# Rpl32, Large ribosomal subunit protein eL32 in Rattus norvegicus

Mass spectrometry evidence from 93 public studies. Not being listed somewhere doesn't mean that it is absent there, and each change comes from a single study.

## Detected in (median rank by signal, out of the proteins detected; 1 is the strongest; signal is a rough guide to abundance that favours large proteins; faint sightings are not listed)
• submandibular gland | rank 160 of 4700 (1 study)
• heart primordium | rank 200 of 7200 (1 study)
• primitive heart tube | rank 250 of 7100 (1 study)
• cultured neuronal cells | rank 240 of 6300 (1 study)
• thymus | rank 260 of 3800 (1 study)
• Sertoli cells | rank 280 of 4400 (1 study)
• spermatids | rank 300 of 4200 (1 study)
• INS-1 832/13 cells | rank 280 of 3200 (1 study)
• spermatocytes | rank 330 of 4300 (1 study)
• primary hepatocytes | rank 330 of 2200 (1 study)
• atrial cardiomyocytes | rank 540 of 4400 (1 study)
• skeletal muscle | rank 430 of 2600 (2 studies, 310 to 560)
• bone marrow mesenchymal stromal cells | rank 730 of 7300 (1 study)
• lung | rank 640 of 5100 (3 studies, 440 to 770)
• glomerulus | rank 720 of 6200 (1 study)
• testis | rank 510 of 3000 (4 studies, 290 to 560)
• RCS cells | rank 560 of 3400 (1 study)
• oligodendrocyte precursor cells | rank 570 of 3400 (1 study)
• spleen | rank 530 of 2600 (1 study)
• kidney | rank 710 of 4000 (6 studies, 460 to 5100)
• liver | rank 670 of 3300 (12 studies, middle half 430 to 1000)
• INS-1 cells | rank 840 of 5000 (1 study)
• kidney tubules | rank 930 of 5900 (1 study)
• medial prefrontal cortex | rank 830 of 4500 (1 study)
• left ventricle | rank 920 of 5400 (1 study)
• ovary | rank 620 of 2400 (1 study)
• periodontal ligament | rank 320 of 600 (1 study)
• neurointermediate lobe of pituitary | rank 1200 of 7400 (2 studies)
• PC12 cells | rank 860 of 3600 (3 studies, 340 to 1100)
• right atrium | rank 1100 of 5700 (1 study)
• left atrium | rank 1100 of 5600 (1 study)
• blood | rank 570 of 1400 (1 study)
• INS-1E cells | rank 780 of 2500 (1 study)
• liver microtissues | rank 470 of 880 (1 study)
• right ventricle | rank 1100 of 5300 (1 study)
• NR8383 cells | rank 1300 of 6000 (1 study)
• astrocytes | rank 1000 of 3700 (1 study)
• muscle | rank 640 of 1400 (1 study)
• trigeminal ganglion | rank 1200 of 4800 (1 study)
• biotube graft | rank 700 of 1600 (1 study)
• cardiomyocyte-neuron co-culture | rank 910 of 2500 (1 study)
• heart left ventricle | rank 1100 of 3300 (4 studies, 620 to 1600)
• cardiomyocytes | rank 1200 of 3500 (4 studies, 590 to 1800)
• brain | rank 1100 of 3200 (7 studies, 480 to 1400)
• hippocampus | rank 1600 of 5200 (6 studies, 560 to 1800)
• heart | rank 1000 of 2100 (13 studies, middle half 840 to 1400)
• colon | rank 950 of 1800 (1 study)
• neocortex | rank 1300 of 3300 (1 study)
• visual cortex | rank 1000 of 1900 (1 study)
• spinal cord | rank 1800 of 5500 (4 studies, 1200 to 2800)
• medial amygdala | rank 1700 of 4500 (1 study)
• spinal dorsal horn | rank 1100 of 1700 (1 study)
• heart ventricle | rank 1200 of 2100 (1 study)
• cortical neurons | rank 2000 of 4700 (1 study)
• frontal cortex | rank 2200 of 5800 (2 studies, 2100 to 2300)
• prostate | rank 1900 of 3900 (1 study)
• lateral septum | rank 1900 of 3800 (1 study)
• cardiac fibroblasts | rank 1800 of 2800 (1 study)
• nucleus accumbens | rank 3400 of 5900 (2 studies, 3200 to 3600)

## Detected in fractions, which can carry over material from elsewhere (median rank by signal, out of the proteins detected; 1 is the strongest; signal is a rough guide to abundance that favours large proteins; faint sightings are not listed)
• liver, microsomes | rank 56 of 5400 (1 study)
• L6 myoblasts, membranes | rank 260 of 6200 (1 study)
• brain, synaptic vesicles | rank 520 of 3200 (1 study)
• spermatids, manchette | rank 400 of 1700 (1 study)
• cultured neuronal cells, culture medium | rank 790 of 2900 (1 study)

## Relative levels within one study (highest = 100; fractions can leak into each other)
• liver 100, testis 52, kidney 50, skeletal muscle 45, down to brain 26
• liver 100, testis 67, kidney 62, brain 38

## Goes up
• doxorubicin vs saline — hearts of young Sprague-Dawley rats, males and females pooled — 1.6-fold (n=6)

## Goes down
• 3 days of differentiation vs undifferentiated myoblasts — membrane-enriched fraction of rat L6 myoblast cell line differentiated into myotubes — 1.3-fold (n=3)

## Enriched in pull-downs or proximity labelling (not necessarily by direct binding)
• Lys63-ubiquitin pull-down vs control pull-down — pull-downs from primary rat cortical neuron cultures — 8.4-fold (n=3)
• Tent5a wild-type pull-down vs uninduced control pull-down — anti-HA pull-downs from rat INS-1E cells — quantified only in Tent5a WT (n=4)

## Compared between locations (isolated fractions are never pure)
• brain vs liver — Rattus norvegicus — 2.6-fold lower (n=3)
• cardiac fibroblasts vs cardiomyocytes — Rattus norvegicus — 1.7-fold lower (n=3)
• defect callus with scaffold vs contralateral bone, diabetic rats, 21 days — femoral bone tissue of rats — 1.8-fold higher (n=4)
• kidney vs liver — Rattus norvegicus — 1.6-fold lower (n=3)
• liver vs brain — Rattus norvegicus — 3.7-fold higher (n=8, technical repeats)
• skeletal muscle vs liver, both fresh frozen — Rattus norvegicus — 2.6-fold lower (n=4)
• testis vs liver, both fresh frozen — Rattus norvegicus — 1.8-fold lower (n=4)